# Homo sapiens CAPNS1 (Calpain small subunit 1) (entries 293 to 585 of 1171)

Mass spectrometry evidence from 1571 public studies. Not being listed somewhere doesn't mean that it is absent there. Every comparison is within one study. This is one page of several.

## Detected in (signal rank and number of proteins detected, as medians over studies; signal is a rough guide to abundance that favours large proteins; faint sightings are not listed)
T24 cells [rank 550 of 4400 (4 studies, 81 to 3000)]
small airway [rank 430 of 2600 (1 study)]
CHME3 cells [rank 510 of 3800 (1 study)]
HPAC cells [rank 540 of 4300 (2 studies, 240 to 850)]
CD34+ hematopoietic stem/progenitor cells [rank 700 of 7000 (1 study)]
A375 cells [rank 630 of 5600 (16 studies, middle half 420 to 920)]
uterine fluid [rank 410 of 2400 (1 study)]
low-density neutrophils [rank 480 of 3200 (1 study)]
tear fluid and conjunctival cells [rank 280 of 1100 (1 study)]
sputum [rank 320 of 1400 (4 studies, 180 to 460)]
OECM-1 cells [rank 690 of 6700 (1 study)]
left atrium [rank 610 of 5300 (1 study)]
skeletal muscle fibers [rank 390 of 2200 (7 studies, 290 to 850)]
A549-hACE2 cells [rank 690 of 6700 (1 study)]
H226 cells [rank 480 of 3100 (1 study)]
OVCAR-3 cells [rank 730 of 7300 (3 studies, 450 to 1300)]
HFFF-TERT fibroblasts (Homo sapiens with human cytomegalovirus) [rank 650 of 5800 (1 study)]
CD3+ T cells [rank 480 of 3100 (1 study)]
tumor-associated macrophages [rank 580 of 4700 (2 studies, 380 to 790)]
SUM159PT cells [rank 640 of 5600 (6 studies, 300 to 1200)]
CHLA-266 cells [rank 450 of 2700 (1 study)]
mature monocyte-derived dendritic cells [rank 530 of 3800 (1 study)]
PSN1 cells [rank 810 of 8900 (1 study)]
MDA-MB-231 cells [rank 560 of 4200 (39 studies, middle half 260 to 790)]
tumor interstitial fluid [rank 410 of 2200 (1 study)]
chronic lymphocytic leukemia cells [rank 540 of 3800 (3 studies, 420 to 660)]
BT-474 cells [rank 670 of 5800 (4 studies, 390 to 920)]
SW620 cells [rank 620 of 5000 (6 studies, 350 to 1100)]
umbilical vein endothelial cells [rank 560 of 4100 (6 studies, 150 to 920)]
left ventricle [rank 630 of 5000 (5 studies, 530 to 1100)]
visceral adipose tissue [rank 420 of 2300 (3 studies, 380 to 530)]
gingival crevicular fluid [rank 260 of 880 (1 study)]
kidney tubulointerstitium [rank 740 of 6800 (1 study)]
CD4+ CAR-T cells [rank 640 of 5100 (1 study)]
germinal vesicle oocytes [rank 700 of 6000 (1 study)]
peripheral nerve [rank 190 of 450 (1 study)]
THP-1 cells (Homo sapiens with Mycobacterium marinum) [rank 500 of 3100 (1 study)]
lung alveoli [rank 370 of 1700 (1 study)]
astrocytes [rank 570 of 4000 (3 studies, 200 to 840)]
A549-hACE2 cells (Homo sapiens with Severe acute respiratory syndrome coronavirus 2) [rank 740 of 6700 (1 study)]
Calu-3 cells [rank 780 of 7400 (2 studies, 250 to 1300)]
stratum corneum [rank 540 of 3500 (1 study)]
testicular peritubular cells [rank 460 of 2600 (2 studies, 200 to 720)]
anus [rank 460 of 2600 (1 study)]
LN-229 cells [rank 400 of 2000 (2 studies, 140 to 670)]
myotubes [rank 460 of 2500 (3 studies, 200 to 650)]
interventricular septum [rank 680 of 5400 (1 study)]
ileal surface epithelium [rank 300 of 1100 (1 study)]
medulloblastoma tumor [rank 840 of 8300 (1 study)]
GP2d cells [rank 730 of 6200 (1 study)]
white blood cells [rank 430 of 2100 (2 studies, 250 to 600)]
QBI-293 cells [rank 770 of 7000 (1 study)]
HCC827 cells [rank 620 of 4500 (2 studies, 160 to 1100)]
EGI-1 cells [rank 710 of 5800 (1 study)]
ileum [rank 560 of 3500 (1 study)]
conventional CD4+ T cells [rank 510 of 3000 (1 study)]
SW48 cells [rank 540 of 3400 (1 study)]
medulloblastoma [rank 820 of 7700 (2 studies, 810 to 830)]
peripheral blood leukocytes [rank 600 of 4100 (1 study)]
dental pulp [rank 280 of 870 (1 study)]
mature scar [rank 350 of 1400 (1 study)]
thrombus [rank 400 of 1800 (2 studies, 260 to 520)]
saliva (microbial community with Homo sapiens) [rank 320 of 1100 (1 study)]
NCI-H2030 cells [rank 710 of 5600 (2 studies, 600 to 820)]
monocytes (Homo sapiens with Zika virus) [rank 500 of 2800 (1 study)]
SK-N-SH cells (Homo sapiens with West Nile virus) [rank 540 of 3200 (1 study)]
triple-negative breast cancer cells [rank 450 of 2300 (1 study)]
naive B cells [rank 550 of 3300 (2 studies, 520 to 570)]
regulatory T cells [rank 530 of 3100 (1 study)]
subcutaneous adipose tissue [rank 540 of 3100 (4 studies, 370 to 800)]
A549 cells (Homo sapiens with Human adenovirus C serotype 5) [rank 720 of 5600 (1 study)]
double-positive cells [rank 730 of 5800 (1 study)]
stool [rank 190 of 370 (1 study)]
pericytes [rank 780 of 6500 (1 study)]
head and neck squamous cell carcinoma tumor [rank 930 of 9200 (1 study)]
DKFZ-BT40 cells [rank 730 of 5600 (1 study)]
iPSC-derived cardiomyocytes [rank 660 of 4600 (8 studies, middle half 600 to 880)]
NCI-H1650 cells [rank 560 of 3300 (1 study)]
pancreatic duct-like organoids [rank 700 of 5200 (2 studies, 290 to 1100)]
iPSC-derived endothelial cells [rank 800 of 6700 (1 study)]
seminal vesicle [rank 420 of 1800 (1 study)]
SK-N-SH cells [rank 560 of 3300 (1 study)]
ascending colon [rank 470 of 2300 (1 study)]
entorhinal cortex [rank 690 of 4800 (1 study)]
SK-OV-3 cells [rank 620 of 3900 (5 studies, 76 to 670)]
acute myeloid leukemia cells [rank 650 of 4300 (1 study)]
MSTO-211H spheroids [rank 190 of 360 (1 study)]
THP-1 macrophages [rank 690 of 4800 (8 studies, middle half 580 to 860)]
trophoblast stem cells [rank 720 of 5200 (2 studies, 630 to 800)]
SNU-387 cells [rank 800 of 6300 (2 studies, 240 to 1400)]
SU.86.86 cells [rank 890 of 7900 (1 study)]
U-87 MG cells [rank 720 of 5200 (4 studies, 100 to 1200)]
A549 cells (Homo sapiens with Severe acute respiratory syndrome coronavirus 2) [rank 640 of 4100 (4 studies, 280 to 860)]
craniopharyngioma [rank 610 of 3600 (1 study)]
pluripotent stem cells [rank 760 of 5600 (1 study)]
pancreatic stellate cells [rank 530 of 2800 (2 studies, 350 to 720)]
myospheres [rank 500 of 2500 (1 study)]
UM-UC-3 cells [rank 660 of 4100 (2 studies, 650 to 660)]
U251 cells [rank 750 of 5400 (3 studies, 500 to 780)]
placenta barrier model [rank 860 of 7000 (1 study)]
NCI-H838 cells [rank 570 of 3100 (1 study)]
PNT1A cells [rank 750 of 5300 (1 study)]
WM239A cells [rank 870 of 7200 (1 study)]
H1944 cells [rank 530 of 2700 (1 study)]
NT2-D1 cells [rank 720 of 4800 (1 study)]
intestinal organoids [rank 360 of 1200 (2 studies, 300 to 420)]
bronchoalveolar lavage fluid [rank 440 of 1800 (5 studies, 290 to 630)]
alveolar type 2 epithelial cells [rank 530 of 2600 (1 study)]
HFFF-TERT fibroblasts [rank 860 of 6900 (2 studies, 770 to 950)]
2-cell embryo [rank 810 of 6100 (1 study)]
monocyte-derived macrophages [rank 650 of 3900 (10 studies, middle half 530 to 770)]
VCaP cells [rank 880 of 7100 (1 study)]
substantia nigra [rank 590 of 3200 (4 studies, 440 to 660)]
epiretinal membrane [rank 360 of 1200 (1 study)]
fibroblastic foci [rank 470 of 2000 (2 studies, 370 to 560)]
premotor cortex [rank 640 of 3700 (1 study)]
LN-18 cells [rank 500 of 2300 (1 study)]
NCI-H1568 cells [rank 890 of 7200 (1 study)]
dermis [rank 530 of 2500 (2 studies, 320 to 740)]
Huh1 cells [rank 810 of 5900 (2 studies, 660 to 970)]
astrocytes (Homo sapiens with Severe acute respiratory syndrome coronavirus 2) [rank 800 of 5600 (1 study)]
telencephalic organoids [rank 820 of 5900 (1 study)]
fibroblasts [rank 810 of 5700 (6 studies, 420 to 1100)]
kidney [rank 560 of 2700 (10 studies, middle half 480 to 590)]
teratoma [rank 630 of 3400 (1 study)]
neural retina [rank 310 of 810 (1 study)]
1321N1 cells [rank 1100 of 11000 (1 study)]
HaCaT cells [rank 520 of 2300 (10 studies, middle half 380 to 830)]
saliva [rank 300 of 790 (7 studies, 77 to 520)]
fibroblasts (Homo sapiens with human cytomegalovirus) [rank 880 of 6600 (1 study)]
brain [rank 720 of 4500 (4 studies, 690 to 1000)]
luminal progenitor cells [rank 830 of 5800 (1 study)]
bone marrow leukemic blasts [rank 500 of 2200 (1 study)]
glioblastoma cells [rank 770 of 5000 (6 studies, 280 to 2200)]
right atrium [rank 790 of 5200 (2 studies, 570 to 1000)]
THP-1 cells (Homo sapiens with Semliki Forest virus) [rank 760 of 4900 (1 study)]
MelJuSo cells [rank 770 of 5000 (2 studies, 560 to 990)]
SK-N-SH cells (Homo sapiens with Japanese encephalitis virus) [rank 620 of 3200 (1 study)]
HEK293A cells [rank 730 of 4400 (1 study)]
HPNE cells [rank 770 of 4900 (1 study)]
HFFF-TERT fibroblasts (Homo sapiens with Vaccinia virus) [rank 920 of 6900 (2 studies, 870 to 970)]
vagina (microbial community with Homo sapiens) [rank 250 of 520 (1 study)]
LGG275 astrocytoma cells [rank 800 of 5300 (1 study)]
tonsil [rank 660 of 3600 (2 studies, 630 to 700)]
prostate [rank 560 of 2500 (4 studies, 400 to 620)]
A549-ACE2 cells [rank 840 of 5700 (3 studies, 360 to 1900)]
A549-ACE2 cells (Homo sapiens with Severe acute respiratory syndrome coronavirus 2) [rank 840 of 5700 (3 studies, 300 to 1800)]
SK-MEL-28 cells [rank 940 of 7000 (2 studies, 740 to 1100)]
dermal microvascular endothelial cells [rank 920 of 6700 (2 studies, 420 to 1400)]
AML cells [rank 870 of 6000 (3 studies, 750 to 1200)]
skin [rank 550 of 2400 (12 studies, middle half 410 to 620)]
T cells [rank 650 of 3300 (6 studies, 140 to 1900)]
143B cells [rank 760 of 4500 (1 study)]
wound fluid [rank 310 of 750 (1 study)]
metastatic tumor [rank 520 of 2100 (1 study)]
CD4+ T cells [rank 820 of 5200 (4 studies, 270 to 2500)]
olfactory bulb [rank 630 of 3000 (2 studies, 470 to 790)]
iPSC-derived astrocytes [rank 950 of 6800 (4 studies, 560 to 2500)]
Mast97 cells [rank 1100 of 8700 (1 study)]
THP-1 cells [rank 790 of 4600 (18 studies, middle half 610 to 1200)]
nasal secretions [rank 430 of 1400 (1 study)]
HFFF-TERT fibroblasts (Homo sapiens with Human betaherpesvirus 5) [rank 970 of 7000 (2 studies, 800 to 1100)]
K562 cells [rank 890 of 5900 (23 studies, middle half 730 to 1200)]
intrahepatic cholangiocarcinoma cell lines [rank 600 of 2700 (1 study)]
SEM cells [rank 1000 of 8100 (1 study)]
placenta [rank 470 of 1600 (3 studies, 450 to 720)]
ME-1 cells [rank 890 of 5800 (1 study)]
KG-1a cells [rank 900 of 6000 (1 study)]
LP-1 cells [rank 1100 of 8100 (1 study)]
Caco-2 cells [rank 820 of 4900 (6 studies, 400 to 1200)]
peripheral blood mononuclear cells [rank 910 of 5900 (5 studies, 200 to 1800)]
ERα-CALUX cells [rank 810 of 4700 (1 study)]
nasal mucosa [rank 580 of 2400 (2 studies, 290 to 870)]
iris [rank 620 of 2800 (1 study)]
epithelium overlying fibroblastic foci [rank 600 of 2500 (1 study)]
granulosa cells [rank 750 of 4000 (4 studies, 560 to 1000)]
skeletal muscle [rank 550 of 2100 (17 studies, middle half 440 to 790)]
iPSC-derived macrophages [rank 800 of 4500 (4 studies, 590 to 2300)]
pancreatic islets [rank 820 of 4700 (3 studies, 410 to 900)]
RKO cells [rank 900 of 5600 (8 studies, middle half 810 to 1300)]
soleus muscle [rank 820 of 4700 (2 studies, 520 to 1100)]
endothelial cells [rank 620 of 2700 (2 studies, 560 to 680)]
cardiac organoids [rank 870 of 5200 (2 studies, 590 to 1200)]
SCC61 cells [rank 700 of 3300 (1 study)]
cervical squamous cell carcinoma cells [rank 960 of 6300 (1 study)]
NIH:OVCAR-3 cells [rank 850 of 4900 (1 study)]
low-grade serous ovarian carcinoma cell lines [rank 900 of 5500 (1 study)]
HaCaT cells (Homo sapiens with Human alphaherpesvirus 1) [rank 930 of 5800 (1 study)]
colon organoids [rank 710 of 3300 (3 studies, 200 to 720)]
bile [rank 550 of 2000 (2 studies, 460 to 640)]
thyroid [rank 540 of 1900 (3 studies, 300 to 1200)]
ChiPS4 cells [rank 760 of 3900 (1 study)]
bone marrow reticulocytes [rank 510 of 1700 (1 study)]
alveoli [rank 460 of 1400 (1 study)]
intermediate monocytes [rank 800 of 4100 (1 study)]
LM3 cells [rank 910 of 5300 (1 study)]
HEK293 Flp-In cells [rank 1100 of 8400 (1 study)]
HepaRG cells [rank 590 of 2200 (3 studies, 420 to 620)]
AMO-1 cells [rank 910 of 5300 (1 study)]
choroid plexus organoids [rank 1000 of 6300 (1 study)]
MV4-11 cells [rank 1000 of 6300 (6 studies, 670 to 1500)]
breast tumor [rank 720 of 3200 (9 studies, middle half 360 to 880)]
HEK293T cells (Homo sapiens with Severe acute respiratory syndrome coronavirus 2) [rank 920 of 5200 (1 study)]
CaOV3 cells [rank 900 of 5000 (1 study)]
B cells [rank 680 of 2900 (3 studies, 420 to 990)]
type 1 skeletal muscle fibers [rank 550 of 1900 (1 study)]
OCI-AML2 cells [rank 920 of 5200 (2 studies, 690 to 1200)]
umbilical cord blood [rank 600 of 2200 (1 study)]
hepatocyte spheroids [rank 720 of 3200 (3 studies, 670 to 890)]
kidney organoids [rank 790 of 3800 (2 studies, 760 to 820)]
intervertebral disc [rank 480 of 1400 (1 study)]
epidermis [rank 580 of 2100 (4 studies, 330 to 1000)]
exocrine pancreas parenchyma [rank 630 of 2500 (1 study)]
neural progenitor cells [rank 810 of 4000 (6 studies, 320 to 1600)]
bone marrow plasma cells [rank 810 of 3900 (1 study)]
blood serum [rank 470 of 1300 (1 study)]
2102Ep cells [rank 730 of 3200 (1 study)]
liver [rank 880 of 4700 (21 studies, middle half 760 to 1100)]
Merkel cell carcinoma xenograft tumor (Homo sapiens with Mus musculus) [rank 1300 of 11000 (1 study)]
fibroblasts (Homo sapiens with Murine respirovirus) [rank 1100 of 7300 (1 study)]
CA1 region of hippocampus [rank 950 of 5300 (1 study)]
cartilage chondrocytes [rank 720 of 3100 (1 study)]
MAST109 cells [rank 1200 of 8700 (1 study)]
NUGC cells [rank 620 of 2200 (1 study)]
adipocytes [rank 810 of 3700 (2 studies, 330 to 1300)]
type 2 skeletal muscle fibers [rank 580 of 1900 (1 study)]
placental villi [rank 750 of 3200 (1 study)]
iPSC-derived astrocytes (Homo sapiens with JC polyomavirus) [rank 1200 of 7600 (1 study)]
neurons [rank 1000 of 5800 (1 study)]
SCC13 cells [rank 880 of 4400 (1 study)]
MCF7 cells [rank 880 of 4400 (34 studies, middle half 520 to 1200)]
sensorimotor cortex [rank 760 of 3200 (1 study)]
MCF7 and T47D cells [rank 1100 of 7400 (1 study)]
HEL cells [rank 990 of 5500 (1 study)]
iPSC-derived microglia [rank 920 of 4800 (4 studies, 380 to 1400)]
placental villi (Homo sapiens with Zika virus) [rank 760 of 3200 (1 study)]
iPSC-derived podocytes [rank 780 of 3400 (1 study)]
inner limiting membrane [rank 350 of 670 (1 study)]
MKN cells [rank 630 of 2200 (1 study)]
HFE cells [rank 550 of 1700 (1 study)]
MOLM-13 cells [rank 1000 of 5800 (3 studies, 730 to 1100)]
amniotic fluid cells [rank 570 of 1800 (3 studies, 410 to 1100)]
patient-derived glioblastoma cells [rank 860 of 4100 (1 study)]
sonicate fluid [rank 580 of 1900 (2 studies, 560 to 600)]
SNU-C5 cells (Homo sapiens with Escherichia coli) [rank 1300 of 9100 (1 study)]
gastric cancer cell lines [rank 1200 of 7500 (1 study)]
PEO1 cells [rank 1100 of 6300 (1 study)]
A1847 cells [rank 900 of 4400 (1 study)]
CuFi-5 cells [rank 830 of 3700 (1 study)]
NB4 cells [rank 960 of 4900 (2 studies, 830 to 1100)]
SK-MEL-2 cells [rank 1100 of 6600 (1 study)]
temporal cortex [rank 950 of 4800 (2 studies, 740 to 1200)]
oral squamous cell carcinoma [rank 930 of 4600 (1 study)]
middle temporal gyrus [rank 780 of 3200 (1 study)]
heart left ventricle [rank 760 of 3100 (5 studies, 530 to 1200)]
duodenum [rank 500 of 1300 (2 studies, 470 to 530)]
umbilical artery [rank 310 of 500 (1 study)]
limbal epithelial stem cells [rank 880 of 4100 (1 study)]
intestine [rank 640 of 2200 (1 study)]
ES-2 cells [rank 960 of 4800 (1 study)]
leukocytes [rank 410 of 880 (1 study)]
pancreatic neuroendocrine neoplasm [rank 1200 of 7000 (1 study)]
sural nerve [rank 420 of 920 (1 study)]
NLF cells [rank 830 of 3600 (1 study)]
meninges [rank 730 of 2800 (2 studies, 460 to 1000)]
oral squamous cell carcinoma tissue [rank 570 of 1700 (1 study)]
SUIT-2 cells [rank 700 of 2500 (1 study)]
SKM-1 cells [rank 1100 of 6000 (1 study)]
Huh-7 Lunet cells [rank 730 of 2700 (1 study)]
high-grade glioma [rank 820 of 3500 (2 studies, 820 to 830)]
C3A cells [rank 820 of 3400 (1 study)]
HFF cells infected with parasites (Toxoplasma gondii with Homo sapiens) [rank 890 of 4000 (1 study)]
MM.1S cells [rank 1100 of 5600 (8 studies, middle half 890 to 1200)]
right atrial appendage [rank 890 of 3900 (1 study)]
MCF7-TR cells [rank 790 of 3100 (1 study)]
astrocytes (Homo sapiens with Human immunodeficiency virus 1 with Severe acute respiratory syndrome coronavirus 2) [rank 1100 of 5600 (1 study)]
vestibular schwannoma [rank 330 of 530 (1 study)]
tubulointerstitium [rank 510 of 1300 (1 study)]
HFE145 cells [rank 700 of 2400 (1 study)]
hippocampal graft (Homo sapiens with Mus musculus) [rank 1200 of 7600 (1 study)]
carotid atherosclerotic plaque [rank 780 of 3000 (2 studies, 460 to 1100)]
cartilage [rank 360 of 620 (1 study)]
cerebellum [rank 880 of 3700 (5 studies, 550 to 1100)]
SH-SY5Y cells [rank 1200 of 7100 (15 studies, middle half 880 to 1300)]
ML-2 cells [rank 1100 of 5800 (1 study)]
KM12 cells [rank 1200 of 6700 (1 study)]
BT-549 cells [rank 1100 of 5900 (4 studies, 440 to 1200)]
OV81.2 cells [rank 1200 of 7200 (1 study)]
RS4;11 cells [rank 1100 of 5800 (1 study)]
WaGa cells (Homo sapiens with Merkel cell polyomavirus) [rank 940 of 4200 (1 study)]
OCI-AML3 cells [rank 960 of 4300 (3 studies, 900 to 1200)]
UT-7 cells [rank 1100 of 5900 (1 study)]
HFFF2 cells (Homo sapiens with Human betaherpesvirus 5) [rank 1200 of 6800 (1 study)]